== mimecan isoform X1 (XP_020941477) in Sus scrofa ==

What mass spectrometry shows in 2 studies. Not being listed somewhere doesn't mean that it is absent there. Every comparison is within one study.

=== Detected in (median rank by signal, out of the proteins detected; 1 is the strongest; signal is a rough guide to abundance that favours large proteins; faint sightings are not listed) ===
adenohypophysis: #1100 of 2600 (1 study)
liver: #1000 of 1500 (1 study)

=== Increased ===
adenohypophysis of 6-month-old pigs | GHR knockout vs wild type | 2.7× (n=4)